## Whole-cell proteome of Saccharomyces cerevisiae met6Δ OrthoRep populations expressing Arabidopsis methionine synthases (1 to 445 of 1335)

Baker's yeast lacking its own methionine synthase gene (MET6) was given the OrthoRep continuous-evolution system, in which an error-prone polymerase copies a cytoplasmic plasmid that carries the target gene, here Arabidopsis methionine synthase AtMS1 or AtMS2. Populations were sampled before and after serial passaging in methionine-free medium containing selenomethionine, which selects for efficient methionine synthesis. Dried whole cells were extracted with SDS and analysed by label-free shotgun proteomics.

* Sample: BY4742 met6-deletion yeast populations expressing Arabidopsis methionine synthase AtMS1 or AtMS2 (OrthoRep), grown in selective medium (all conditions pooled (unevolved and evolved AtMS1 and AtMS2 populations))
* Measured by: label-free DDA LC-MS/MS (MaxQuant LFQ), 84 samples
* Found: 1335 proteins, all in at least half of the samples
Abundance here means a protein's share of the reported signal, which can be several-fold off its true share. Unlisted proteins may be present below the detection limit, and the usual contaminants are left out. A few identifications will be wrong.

* TDH3 – Glyceraldehyde-3-phosphate dehydrogenase 3; 4.6%
* TEF1 – Elongation factor 1-alpha; 2.8%
* ADH1 – Alcohol dehydrogenase 1; 2.4%
* PDC1 – Pyruvate decarboxylase isozyme 1; 2.3%
* AHP1 – Peroxiredoxin AHP1; 1.8%
* ENO2 – Enolase 2; 1.7%
* RPS1B – Small ribosomal subunit protein eS1B; 1.4%
* GPM1 – Phosphoglycerate mutase 1; 1.3%
* FBA1 – Fructose-bisphosphate aldolase; 1.2%
* CDC19 – Pyruvate kinase 1; 1.1%
* RPS15 – Small ribosomal subunit protein uS19; 1.1%
* PGK1 – Phosphoglycerate kinase; 1%
* TPI1 – Triosephosphate isomerase; 0.98%
* RPL25 – Large ribosomal subunit protein uL23; 0.9%
* RPL11B/RPL11A – Large ribosomal subunit protein uL5B; 0.89%
* RPL17B – Large ribosomal subunit protein uL22B; 0.8%
* RPS3 – Small ribosomal subunit protein uS3; 0.79%
* RPS14B – Small ribosomal subunit protein uS11B; 0.78%
* MET6 – 5-methyltetrahydropteroyltriglutamate--homocysteine methyltransferase; 0.77%
* RPL33A – Large ribosomal subunit protein eL33A; 0.75%
* RPS20 – Small ribosomal subunit protein uS10; 0.73%
* MET17 – Homocysteine/cysteine synthase; 0.72%
* RPS16B/RPS16A – Small ribosomal subunit protein uS9B; 0.7%
* RPL26B – Large ribosomal subunit protein uL24B; 0.69%
* RPS8B/RPS8A – Small ribosomal subunit protein eS8B; 0.68%
* RPS22B/RPS22A – Small ribosomal subunit protein uS8B; 0.65%
* RPS18B/RPS18A – Small ribosomal subunit protein uS13B; 0.63%
* RPL20B/RPL20A – Large ribosomal subunit protein eL20B; 0.63%
* RPL31A – Large ribosomal subunit protein eL31A; 0.62%
* RPS26A – Small ribosomal subunit protein eS26A; 0.59%
* SAM2 – S-adenosylmethionine synthase 2; 0.58%
* RPL9A – Large ribosomal subunit protein uL6A; 0.58%
* RPS7A – Small ribosomal subunit protein eS7A; 0.58%
* RPL23B/RPL23A – Large ribosomal subunit protein uL14B; 0.58%
* RPL8B – Large ribosomal subunit protein eL8B; 0.56%
* RPL2B/RPL2A – Large ribosomal subunit protein uL2B; 0.56%
* RPL6B – Large ribosomal subunit protein eL6B; 0.55%
* RPS12 – Small ribosomal subunit protein eS12; 0.55%
* RPL34A/RPL34B – Large ribosomal subunit protein eL34A; 0.54%
* HYP2 – Eukaryotic translation initiation factor 5A-1; 0.54%
* ENO1 – Enolase 1; 0.54%
* RPL4A – Large ribosomal subunit protein uL4A; 0.54%
* ILV5 – Ketol-acid reductoisomerase, mitochondrial; 0.53%
* RPS27B/RPS27A – Small ribosomal subunit protein eS27B; 0.52%
* RPL16A – Large ribosomal subunit protein uL13A; 0.5%
* RPL13B/RPL13A – Large ribosomal subunit protein eL13B; 0.49%
* RPS9B – Small ribosomal subunit protein uS4B; 0.49%
* RPS17B/RPS17A – Small ribosomal subunit protein eS17B; 0.49%
* RPL21A – Large ribosomal subunit protein eL21A; 0.48%
* RPL36B – Large ribosomal subunit protein eL36B; 0.48%
* RPL30 – Large ribosomal subunit protein eL30; 0.47%
* RPL35B/RPL35A – Large ribosomal subunit protein uL29B; 0.46%
* RPS13 – Small ribosomal subunit protein uS15; 0.45%
* RPL14A – Large ribosomal subunit protein eL14A; 0.44%
* RPS4B/RPS4A – Small ribosomal subunit protein eS4B; 0.43%
* ASC1 – Small ribosomal subunit protein RACK1; 0.43%
* RPL18B/RPL18A – Large ribosomal subunit protein eL18B; 0.43%
* SSA2 – Heat shock protein SSA2; 0.43%
* RPL24A – Large ribosomal subunit protein eL24A; 0.42%
* RPS7B – Small ribosomal subunit protein eS7B; 0.42%
* RPL12B/RPL12A – Large ribosomal subunit protein uL11B; 0.41%
* RPP0 – Large ribosomal subunit protein uL10; 0.41%
* SAH1 – Adenosylhomocysteinase; 0.39%
* RPS6B/RPS6A – Small ribosomal subunit protein eS6B; 0.39%
* RPL1B/RPL1A – Large ribosomal subunit protein uL1B; 0.39%
* RPS24B/RPS24A – Small ribosomal subunit protein eS24B; 0.38%
* RPL28 – Large ribosomal subunit protein uL15; 0.37%
* RPL7A – Large ribosomal subunit protein uL30A; 0.37%
* TDH1 – Glyceraldehyde-3-phosphate dehydrogenase 1; 0.37%
* RPL38 – Large ribosomal subunit protein eL38; 0.37%
* BMH1 – Protein BMH1; 0.36%
* STM1 – Suppressor protein STM1; 0.35%
* TIF1 – ATP-dependent RNA helicase eIF4A; 0.35%
* HSC82 – ATP-dependent molecular chaperone HSC82; 0.35%
* ACT1 – Actin; 0.35%
* RPL32 – Large ribosomal subunit protein eL32; 0.34%
* SSB2 – Ribosome-associated molecular chaperone SSB2; 0.34%
* RPS11B/RPS11A – Small ribosomal subunit protein uS17B; 0.34%
* PMA1 – Plasma membrane ATPase 1; 0.33%
* RPS25A/RPS25B – Small ribosomal subunit protein eS25A; 0.33%
* EFT1 – Elongation factor 2; 0.33%
* SHM2 – Serine hydroxymethyltransferase, cytosolic; 0.32%
* GPP1 – Glycerol-1-phosphate phosphohydrolase 1; 0.32%
* SOD1 – Superoxide dismutase [Cu-Zn]; 0.31%
* RPS31 – Ubiquitin-ribosomal protein eS31 fusion protein; 0.31%
* POR1 – Non-selective voltage-gated ion channel 1; 0.31%
* RPL3 – Large ribosomal subunit protein uL3; 0.3%
* RPL19B/RPL19A – Large ribosomal subunit protein eL19; 0.3%
* CDS1 – Phosphatidate cytidylyltransferase; 0.29%, found in 70 of 84
* TDH2 – Glyceraldehyde-3-phosphate dehydrogenase 2; 0.29%
* RPL15A – Large ribosomal subunit protein eL15A; 0.29%
* TSA1 – Peroxiredoxin TSA1; 0.28%
* HTB2 – Histone H2B.2; 0.28%
* RPS2 – Small ribosomal subunit protein uS5; 0.27%
* YEF3 – Elongation factor 3A; 0.27%
* HHF1 – Histone H4; 0.26%
* RPL5 – Large ribosomal subunit protein uL18; 0.26%
* HOM6 – Homoserine dehydrogenase; 0.26%
* RPS10A – Small ribosomal subunit protein eS10A; 0.26%
* RPL10 – Large ribosomal subunit protein uL16; 0.25%
* RPS28A/RPS28B – Small ribosomal subunit protein eS28A; 0.25%
* HOM2 – Aspartate-semialdehyde dehydrogenase; 0.25%
* BGL2 – Glucan 1,3-beta-glucosidase; 0.25%
* ARF1 – ADP-ribosylation factor 1; 0.24%
* PSA1 – Mannose-1-phosphate guanyltransferase; 0.24%
* PMT2 – Dolichyl-phosphate-mannose--protein mannosyltransferase 2; 0.24%
* SUB2 – ATP-dependent RNA helicase SUB2; 0.23%
* RPS0B/RPS0A – Small ribosomal subunit protein uS2B; 0.23%
* RPL27B/RPL27A – Large ribosomal subunit protein eL27B; 0.23%
* IPP1 – Inorganic pyrophosphatase; 0.23%
* PGI1 – Glucose-6-phosphate isomerase; 0.22%
* CPR1 – Peptidyl-prolyl cis-trans isomerase; 0.22%
* RPS5 – Small ribosomal subunit protein uS7; 0.22%
* COF1 – Cofilin; 0.2%
* RPS19B/RPS19A – Small ribosomal subunit protein eS19B; 0.2%
* PET9 – ADP,ATP carrier protein 2; 0.2%
* GSP1 – GTP-binding nuclear protein GSP1/CNR1; 0.19%
* BAT1 – Branched-chain-amino-acid aminotransferase, mitochondrial; 0.19%
* CLU1 – Clustered mitochondria protein 1; 0.19%
* HTA2/HTA1 – Histone H2A.2; 0.19%
* RPS23B/RPS23A – Small ribosomal subunit protein uS12B; 0.19%
* RPS21B – Small ribosomal subunit protein eS21B; 0.19%
* RPL16B – Large ribosomal subunit protein uL13B; 0.18%
* GDH1 – NADP-specific glutamate dehydrogenase 1; 0.18%
* RPL26A – Large ribosomal subunit protein uL24A; 0.18%, found in 76 of 84
* RPS1A – Small ribosomal subunit protein eS1A; 0.17%
* HHT1 – Histone H3; 0.17%
* ALD6 – Magnesium-activated aldehyde dehydrogenase, cytosolic; 0.16%
* RPL22A – Large ribosomal subunit protein eL22A; 0.16%
* ARG1 – Argininosuccinate synthase; 0.16%
* LEU1 – 3-isopropylmalate dehydratase; 0.15%
* PNC1 – Nicotinamidase; 0.15%
* SSE1 – Heat shock protein homolog SSE1; 0.15%
* SSA1 – Heat shock protein SSA1; 0.14%
* TY1B-PR1/TY1B-JR2/TY1B-ER2/… – Transposon Ty1-PR1 Gag-Pol polyprotein; 0.14%
* RPS30B/RPS30A – Small ribosomal subunit protein eS30B; 0.14%
* ADO1 – Adenosine kinase; 0.14%
* CYS3 – Cystathionine gamma-lyase; 0.14%
* SSB1 – Ribosome-associated molecular chaperone SSB1; 0.14%
* GLR1 – Glutathione reductase; 0.14%
* ARO4 – Phospho-2-dehydro-3-deoxyheptonate aldolase, tyrosine-inhibited; 0.14%
* HXK2 – Hexokinase-2; 0.14%
* ADE6 – Phosphoribosylformylglycinamidine synthase; 0.14%
* VAC8 – Vacuolar protein 8; 0.13%
* ATP1 – ATP synthase subunit alpha, mitochondrial; 0.13%
* RPL42B/RPL42A – Large ribosomal subunit protein eL42B; 0.13%, found in 82 of 84
* ATP2 – ATP synthase subunit beta, mitochondrial; 0.13%
* TEF4 – Elongation factor 1-gamma 2; 0.13%
* RPL6A – Large ribosomal subunit protein eL6A; 0.12%
* TAL1 – Transaldolase; 0.12%
* RPS29B – Small ribosomal subunit protein uS14B; 0.12%
* RPL43B/RPL43A – Large ribosomal subunit protein eL43B; 0.12%
* TRX1 – Thioredoxin-1; 0.11%
* RPP2A – Large ribosomal subunit protein P2A; 0.11%
* RPL39 – Large ribosomal subunit protein eL39; 0.11%
* NEW1 – [NU+] prion formation protein 1; 0.11%
* MMF1 – Protein MMF1, mitochondrial; 0.11%
* GND1 – 6-phosphogluconate dehydrogenase, decarboxylating 1; 0.11%
* HIS1 – ATP phosphoribosyltransferase; 0.11%
* TSL1 – Trehalose synthase complex regulatory subunit TSL1; 0.11%, found in 83 of 84
* SSC1 – Import motor subunit, mitochondrial; 0.11%
* SES1 – Serine--tRNA ligase, cytoplasmic; 0.11%
* TMA19 – Translationally-controlled tumor protein homolog; 0.1%
* ARG4 – Argininosuccinate lyase; 0.1%
* VPS21 – Vacuolar protein sorting-associated protein 21; 0.1%
* HIS3 – Imidazoleglycerol-phosphate dehydratase; 0.1%
* SAM1 – S-adenosylmethionine synthase 1; 0.1%
* MET14 – Adenylyl-sulfate kinase; 0.1%
* CPA2 – Carbamoyl phosphate synthase arginine-specific large chain; 0.099%
* HSP12 – 12 kDa heat shock protein; 0.099%
* AAC1 – ADP,ATP carrier protein 1; 0.099%
* RPL8A – Large ribosomal subunit protein eL8A; 0.098%
* FAS1 – Fatty acid synthase subunit beta; 0.098%
* URA2 – Multifunctional protein URA2; 0.096%
* ADE3 – C-1-tetrahydrofolate synthase, cytoplasmic; 0.093%
* MET3 – Sulfate adenylyltransferase; 0.093%
* LYS21 – Homocitrate synthase, mitochondrial; 0.092%
* TKL1 – Transketolase 1; 0.091%
* GGC1 – Mitochondrial GTP/GDP carrier protein 1; 0.091%
* RPP2B – Large ribosomal subunit protein P2B; 0.091%
* ZPR1 – Zinc finger chaperone ZPR1; 0.089%
* HXK1 – Hexokinase-1; 0.089%
* DPS1 – Aspartate--tRNA ligase, cytoplasmic; 0.088%
* GPD1 – Glycerol-3-phosphate dehydrogenase [NAD(+)] 1; 0.087%
* ARO8 – Aromatic/aminoadipate aminotransferase 1; 0.087%
* SPE3 – Spermidine synthase SPE3; 0.085%
* EGD1 – Nascent polypeptide-associated complex subunit beta-1; 0.085%
* VMA1 – V-type proton ATPase catalytic subunit A; 0.085%
* URA1 – Dihydroorotate dehydrogenase (fumarate); 0.085%
* FAS2 – Fatty acid synthase subunit alpha; 0.083%
* RPS29A – Small ribosomal subunit protein uS14A; 0.082%
* EFB1 – Elongation factor 1-beta; 0.082%
* VMA2 – V-type proton ATPase subunit B; 0.082%
* TRR1 – Thioredoxin reductase 1; 0.082%
* SSS1 – Protein transport protein SSS1; 0.082%
* PST2 – Protoplast secreted protein 2; 0.082%
* ILV3 – Dihydroxy-acid dehydratase, mitochondrial; 0.081%
* PDB1 – Pyruvate dehydrogenase E1 component subunit beta, mitochondrial; 0.081%
* GFA1 – Glutamine--fructose-6-phosphate aminotransferase [isomerizing]; 0.081%
* PFK1 – ATP-dependent 6-phosphofructokinase subunit alpha; 0.079%
* HSP60 – Heat shock protein 60, mitochondrial; 0.079%
* REE1 – Regulation of enolase protein 1; 0.079%
* BCP1 – Protein BCP1; 0.079%
* HIS4 – Histidine biosynthesis trifunctional protein; 0.079%
* PRO2 – Gamma-glutamyl phosphate reductase; 0.079%
* PIL1 – Sphingolipid long chain base-responsive protein PIL1; 0.079%
* ZEO1 – Protein ZEO1; 0.078%
* ERG13 – Hydroxymethylglutaryl-CoA synthase; 0.078%
* RPL24B – Large ribosomal subunit protein eL24B; 0.078%, found in 83 of 84
* SEC21 – Coatomer subunit gamma; 0.077%
* MET7 – Folylpolyglutamate synthase; 0.077%, found in 83 of 84
* ASN1 – Asparagine synthetase [glutamine-hydrolyzing] 1; 0.077%
* GLK1 – Glucokinase-1; 0.076%
* ILV2 – Acetolactate synthase catalytic subunit, mitochondrial; 0.076%
* ARC1 – tRNA-aminoacylation cofactor ARC1; 0.075%
* YPT1 – GTP-binding protein YPT1; 0.074%
* SHM1 – Serine hydroxymethyltransferase, mitochondrial; 0.074%
* GLN1 – Glutamine synthetase; 0.073%
* PCM1 – Phosphoacetylglucosamine mutase; 0.073%
* HSP26 – Heat shock protein 26; 0.07%
* IDP1 – Isocitrate dehydrogenase [NADP], mitochondrial; 0.07%
* YDR341C – Arginine--tRNA ligase, cytoplasmic; 0.07%
* RIB4 – 6,7-dimethyl-8-ribityllumazine synthase; 0.07%
* ASN2 – Asparagine synthetase [glutamine-hydrolyzing] 2; 0.07%
* SER33 – D-3-phosphoglycerate dehydrogenase 2; 0.069%
* FPR1 – FK506-binding protein 1; 0.069%
* RPL9B – Large ribosomal subunit protein uL6B; 0.068%
* POL2 – DNA polymerase epsilon catalytic subunit A; 0.067%, found in 61 of 84
* MRH1 – Protein MRH1; 0.067%
* MIR1 – Mitochondrial phosphate carrier protein; 0.067%
* MBF1 – Multiprotein-bridging factor 1; 0.067%
* RPL37A – Large ribosomal subunit protein eL37A; 0.066%
* SSZ1 – Ribosome-associated complex subunit SSZ1; 0.065%
* RNR4 – Ribonucleoside-diphosphate reductase small chain 2; 0.065%
* RPL36A – Large ribosomal subunit protein eL36A; 0.065%, found in 83 of 84
* SMB1 – Small nuclear ribonucleoprotein-associated protein B; 0.065%, found in 82 of 84
* ADE17 – Bifunctional purine biosynthesis protein ADE17; 0.065%
* OLA1 – Obg-like ATPase 1; 0.065%
* TRX2 – Thioredoxin-2; 0.064%
* PFK2 – ATP-dependent 6-phosphofructokinase subunit beta; 0.064%
* ERG20 – Farnesyl pyrophosphate synthase; 0.063%
* DED1 – ATP-dependent RNA helicase DED1; 0.063%
* DPM1 – Dolichol-phosphate mannosyltransferase; 0.063%
* ADE12 – Adenylosuccinate synthetase; 0.063%
* PAB1 – Polyadenylate-binding protein, cytoplasmic and nuclear; 0.063%
* HSP150/PIR1 – Cell wall mannoprotein HSP150; 0.063%, found in 77 of 84
* SEC53 – Phosphomannomutase; 0.063%
* TRP5 – Tryptophan synthase; 0.062%
* LEU4 – 2-isopropylmalate synthase; 0.062%
* QCR2 – Cytochrome b-c1 complex subunit 2, mitochondrial; 0.062%
* HRI1 – Protein HRI1; 0.061%
* PRM15 – Phosphoribomutase; 0.061%, found in 69 of 84
* TIF11 – Eukaryotic translation initiation factor 1A; 0.061%
* BNA5 – Kynureninase; 0.061%, found in 78 of 84
* TIF6 – Eukaryotic translation initiation factor 6; 0.061%
* IMD3 – Inosine-5'-monophosphate dehydrogenase 3; 0.06%
* ACS2 – Acetyl-coenzyme A synthetase 2; 0.06%
* DED81 – Asparagine--tRNA ligase, cytoplasmic; 0.06%
* YRA1 – RNA annealing protein YRA1; 0.059%
* YMR226C – NADP-dependent 3-hydroxy acid dehydrogenase; 0.059%
* CYS4 – Cystathionine beta-synthase; 0.059%
* KAR2 – Endoplasmic reticulum chaperone BiP; 0.058%
* EGD2 – Nascent polypeptide-associated complex subunit alpha; 0.058%
* THR4 – Threonine synthase; 0.057%
* YNK1 – Nucleoside diphosphate kinase; 0.057%
* HOM3 – Aspartokinase; 0.057%
* ACC1 – Acetyl-CoA carboxylase; 0.057%
* YNL134C – Uncharacterized protein YNL134C; 0.057%
* KRS1 – Lysine--tRNA ligase, cytoplasmic; 0.057%
* ECM33 – Cell wall protein ECM33; 0.056%
* FUR1 – Uracil phosphoribosyltransferase; 0.056%
* ILV6 – Acetolactate synthase small subunit, mitochondrial; 0.056%
* YDJ1 – Mitochondrial protein import protein MAS5; 0.056%
* LEU2 – 3-isopropylmalate dehydrogenase; 0.056%
* ARG7 – Arginine biosynthesis bifunctional protein ArgJ, mitochondrial; 0.056%
* PFY1 – Profilin; 0.056%
* RNR2 – Ribonucleoside-diphosphate reductase small chain 1; 0.055%
* SUI2 – Eukaryotic translation initiation factor 2 subunit alpha; 0.055%
* RPL37B – Large ribosomal subunit protein eL37B; 0.055%
* RTN1 – Reticulon-like protein 1; 0.055%
* UGP1 – UTP--glucose-1-phosphate uridylyltransferase; 0.055%
* ARO1 – Pentafunctional AROM polypeptide; 0.055%
* NOP1 – rRNA 2'-O-methyltransferase fibrillarin; 0.054%
* SNZ1 – Pyridoxal 5'-phosphate synthase subunit SNZ1; 0.054%
* SBA1 – Co-chaperone protein SBA1; 0.054%
* AAT2 – Aspartate aminotransferase, cytoplasmic; 0.054%
* YKT6 – Synaptobrevin homolog YKT6; 0.054%
* SER1 – Phosphoserine aminotransferase; 0.054%
* CDC48 – Cell division control protein 48; 0.054%
* MET5 – Sulfite reductase [NADPH] subunit beta; 0.054%
* HSP104 – Heat shock protein 104; 0.053%
* SEC4 – Ras-related protein SEC4; 0.053%
* HSP82 – ATP-dependent molecular chaperone HSP82; 0.053%
* PRI1 – DNA primase small subunit; 0.053%, found in 83 of 84
* APE3 – Aminopeptidase Y; 0.052%
* CDC60 – Leucine--tRNA ligase, cytoplasmic; 0.052%
* GUS1 – Glutamate--tRNA ligase, cytoplasmic; 0.052%
* MET10 – Sulfite reductase [NADPH] flavoprotein component; 0.051%
* YLR179C – Uncharacterized protein YLR179C; 0.051%
* GRS1 – Glycine--tRNA ligase 1, mitochondrial; 0.051%
* DLD3 – D-2-hydroxyglutarate--pyruvate transhydrogenase DLD3; 0.051%
* PYC2 – Pyruvate carboxylase 2; 0.051%
* LYS20 – Homocitrate synthase, cytosolic isozyme; 0.05%, found in 80 of 84
* ARG5,6 – Protein ARG5,6, mitochondrial; 0.05%
* ZUO1 – Zuotin; 0.05%
* ADH3 – Alcohol dehydrogenase 3, mitochondrial; 0.05%
* WTM1 – Transcriptional modulator WTM1; 0.05%
* ALD4 – Potassium-activated aldehyde dehydrogenase, mitochondrial; 0.05%
* GUK1 – Guanylate kinase; 0.049%
* ARO3 – Phospho-2-dehydro-3-deoxyheptonate aldolase, phenylalanine-inhibited; 0.049%
* TPS1 – Alpha,alpha-trehalose-phosphate synthase [UDP-forming] 56 kDa subunit; 0.049%
* RPL4B – Large ribosomal subunit protein uL4B; 0.049%
* URA8 – CTP synthase 2; 0.048%
* ERG10 – Acetyl-CoA acetyltransferase; 0.048%
* YDL124W – NADPH-dependent alpha-keto amide reductase; 0.048%
* ARB1 – ABC transporter ATP-binding protein ARB1; 0.048%
* UBC4 – Ubiquitin-conjugating enzyme E2 4; 0.048%, found in 80 of 84
* FAA1 – Long-chain-fatty-acid--CoA ligase 1; 0.048%
* PDA1 – Pyruvate dehydrogenase E1 component subunit alpha, mitochondrial; 0.047%
* LYS12 – Homoisocitrate dehydrogenase, mitochondrial; 0.047%
* YCP4 – Flavoprotein-like protein YCP4; 0.047%
* LSP1 – Sphingolipid long chain base-responsive protein LSP1; 0.047%
* SRP40 – Suppressor protein SRP40; 0.047%
* YHR020W – Putative proline--tRNA ligase YHR020W; 0.046%
* RPN6 – 26S proteasome regulatory subunit RPN6; 0.046%
* ZWF1 – Glucose-6-phosphate 1-dehydrogenase; 0.046%
* RPN9 – 26S proteasome regulatory subunit RPN9; 0.046%
* MET13 – Methylenetetrahydrofolate reductase 2; 0.046%
* YRB1 – Ran-specific GTPase-activating protein 1; 0.045%
* TIF3 – Eukaryotic translation initiation factor 4B; 0.044%
* NSR1 – Nuclear localization sequence-binding protein; 0.044%
* HIS5 – Histidinol-phosphate aminotransferase; 0.044%
* SEC14 – SEC14 cytosolic factor; 0.043%
* STF2 – ATPase-stabilizing factor 15 kDa protein; 0.043%
* ARO2 – Chorismate synthase ARO2; 0.043%
* PHO11 – Acid phosphatase PHO11; 0.043%
* IDH2 – Isocitrate dehydrogenase [NAD] subunit 2, mitochondrial; 0.043%
* TUF1 – Elongation factor Tu, mitochondrial; 0.042%
* ADK1 – Adenylate kinase; 0.042%
* SEC13 – Protein transport protein SEC13; 0.042%
* TUB2 – Tubulin beta chain; 0.042%
* ALA1 – Alanine--tRNA ligase, mitochondrial; 0.041%
* EMC1 – ER membrane protein complex subunit 1; 0.041%
* DOP1 – Protein DOP1; 0.041%, found in 79 of 84
* PEP4 – Saccharopepsin; 0.041%
* YMR099C – Glucose-6-phosphate 1-epimerase; 0.041%
* CAM1 – Elongation factor 1-gamma 1; 0.041%
* OAC1 – Mitochondrial oxaloacetate transport protein; 0.04%
* PRB1 – Cerevisin; 0.04%
* SUI3 – Eukaryotic translation initiation factor 2 subunit beta; 0.04%
* NDE1 – External NADH-ubiquinone oxidoreductase 1, mitochondrial; 0.04%
* RHO1 – GTP-binding protein RHO1; 0.04%
* GUA1 – GMP synthase [glutamine-hydrolyzing]; 0.04%
* ADE57 – Bifunctional purine biosynthetic protein ADE5,7; 0.04%
* VAS1 – Valine--tRNA ligase, mitochondrial; 0.04%
* SCL1 – Proteasome subunit alpha type-1; 0.039%
* PDX3 – Pyridoxamine 5'-phosphate oxidase; 0.039%
* LYS1 – Saccharopine dehydrogenase [NAD(+), L-lysine-forming]; 0.039%
* PGM2 – Phosphoglucomutase 2; 0.039%
* SUI1 – Eukaryotic translation initiation factor eIF-1; 0.039%
* SAR1 – Small COPII coat GTPase SAR1; 0.039%
* GBP2 – Serine/arginine (SR)-type shuttling mRNA binding protein GBP2; 0.038%, found in 79 of 84
* OYE2 – NADPH dehydrogenase 2; 0.038%
* HMF1 – Protein HMF1; 0.038%
* BNA1 – 3-hydroxyanthranilate 3,4-dioxygenase; 0.037%
* EXG1 – Glucan 1,3-beta-glucosidase I/II; 0.037%
* TMA7 – Translation machinery-associated protein 7; 0.037%
* SUP45 – Eukaryotic peptide chain release factor subunit 1; 0.037%
* SBP1 – Single-stranded nucleic acid-binding protein; 0.036%
* HIS7 – Imidazole glycerol phosphate synthase hisHF; 0.036%
* ARA1 – D-arabinose dehydrogenase [NAD(P)+] heavy chain; 0.036%
* ADH6 – NADP-dependent alcohol dehydrogenase 6; 0.036%
* ERG6 – Sterol 24-C-methyltransferase ERG6; 0.036%
* THS1 – Threonine--tRNA ligase, cytoplasmic; 0.036%
* CBF5 – H/ACA ribonucleoprotein complex subunit CBF5; 0.036%
* ALD5 – Aldehyde dehydrogenase 5, mitochondrial; 0.036%
* CDC3 – Cell division control protein 3; 0.035%
* YPT31 – GTP-binding protein YPT31/YPT8; 0.035%
* YHB1 – Flavohemoprotein; 0.035%, found in 82 of 84
* CPR6 – Peptidyl-prolyl cis-trans isomerase CPR6; 0.034%
* VMA4 – V-type proton ATPase subunit E; 0.034%
* BMH2 – Protein BMH2; 0.034%
* ILV1 – Threonine dehydratase, mitochondrial; 0.034%
* LPD1 – Dihydrolipoyl dehydrogenase, mitochondrial; 0.034%
* BNA3 – Probable kynurenine--oxoglutarate transaminase BNA3; 0.034%
* TKL2 – Transketolase 2; 0.034%, found in 82 of 84
* NOP56 – Nucleolar protein 56; 0.034%
* GPP2 – Glycerol-1-phosphate phosphohydrolase 2; 0.034%
* FPR3 – Peptidyl-prolyl cis-trans isomerase; 0.034%
* COR1 – Cytochrome b-c1 complex subunit 1, mitochondrial; 0.034%
* ABF2 – ARS-binding factor 2, mitochondrial; 0.034%
* GLY1 – Low specificity L-threonine aldolase; 0.033%
* PAA1 – Polyamine N-acetyltransferase 1; 0.033%
* SEC24 – Protein transport protein SEC24; 0.033%
* YGP1 – Protein YGP1; 0.033%, found in 81 of 84
* TRP2 – Anthranilate synthase component 1; 0.033%
* PRE5 – Proteasome subunit alpha type-6; 0.033%
* ABP1 – Actin-binding protein; 0.033%, found in 83 of 84
* LYS9 – Saccharopine dehydrogenase [NADP(+), L-glutamate-forming]; 0.032%
* DUG1 – Cys-Gly metallodipeptidase DUG1; 0.032%
* LAT1 – Dihydrolipoyllysine-residue acetyltransferase component of pyruvate dehydrogenase complex, mitochondrial; 0.032%
* DAK1 – Dihydroxyacetone kinase 1; 0.031%
* PDI1 – Protein disulfide-isomerase; 0.031%
* NOP58 – Nucleolar protein 58; 0.031%
* SEC18 – Vesicular-fusion protein SEC18; 0.031%
* PUB1 – Nuclear and cytoplasmic polyadenylated RNA-binding protein PUB1; 0.031%
* PRE6 – Proteasome subunit alpha type-4; 0.031%, found in 83 of 84
* GCV1 – Aminomethyltransferase, mitochondrial; 0.031%
* PRE8 – Proteasome subunit alpha type-2; 0.031%
* CPR3 – Peptidyl-prolyl cis-trans isomerase C, mitochondrial; 0.031%
* PRE2 – Proteasome subunit beta type-5; 0.031%
* BFR1 – Nuclear segregation protein BFR1; 0.031%
* ERG2 – C-8 sterol isomerase ERG2; 0.031%
* RPL29 – Large ribosomal subunit protein eL29; 0.031%
* AHA1 – Hsp90 co-chaperone AHA1; 0.031%
* RPG1 – Eukaryotic translation initiation factor 3 subunit A; 0.03%
* GLC7 – Serine/threonine-protein phosphatase PP1-2; 0.03%
* PBI2 – Protease B inhibitor 2; 0.03%
* CIT1 – Citrate synthase, mitochondrial; 0.03%
* TCP1 – T-complex protein 1 subunit alpha; 0.03%
* GVP36 – Protein GVP36; 0.03%
* GET3 – ATPase GET3; 0.03%
* HTS1 – Histidine--tRNA ligase, mitochondrial; 0.03%
* URA5 – Orotate phosphoribosyltransferase 1; 0.03%
* LSC1 – Succinate--CoA ligase [ADP-forming] subunit alpha, mitochondrial; 0.03%
* ADE13 – Adenylosuccinate lyase; 0.03%
* NPL3 – Serine/arginine (SR)-type shuttling mRNA binding protein NPL3; 0.029%
* TYS1 – Tyrosine--tRNA ligase, cytoplasmic; 0.029%
* SEC28 – Coatomer subunit epsilon; 0.029%
* PRE1 – Proteasome subunit beta type-4; 0.029%
* MCR1 – NADH-cytochrome b5 reductase 2; 0.029%
* ATP5 – ATP synthase subunit 5, mitochondrial; 0.029%
* YPT7 – Ypt/Rab-type GTPase YPT7; 0.029%
* SAC6 – Fimbrin; 0.029%
* CCT3 – T-complex protein 1 subunit gamma; 0.029%
* TRP3 – Multifunctional tryptophan biosynthesis protein; 0.029%
* MET22 – 3'(2'),5'-bisphosphate nucleotidase; 0.028%
* RPT6 – 26S proteasome regulatory subunit 8 homolog; 0.028%
* PRE4 – Proteasome subunit beta type-7; 0.028%
* AIM17 – Probable oxidoreductase AIM17; 0.028%
* GLN4 – Glutamine--tRNA ligase; 0.028%
* ADE2 – Phosphoribosylaminoimidazole carboxylase; 0.028%
* THR1 – Homoserine kinase; 0.028%
* GCD11 – Eukaryotic translation initiation factor 2 subunit gamma; 0.027%
* GRE3 – NADPH-dependent aldose reductase GRE3; 0.027%

The list is led by glycolytic enzymes, translation elongation factor 1-alpha and many ribosomal proteins, as expected for yeast growing on glucose. The native methionine synthase MET6 ranks high even though the strain was built from a met6 deletion, which the study attributes to chromosomal DNA carried over during protoplast fusion. Other sulfur-amino-acid enzymes, MET17 and S-adenosylmethionine synthase SAM2, also rank highly. Values are each protein's share of total measured intensity, not absolute amounts. The 84 samples are repeat measurements of a smaller number of evolved and unevolved populations.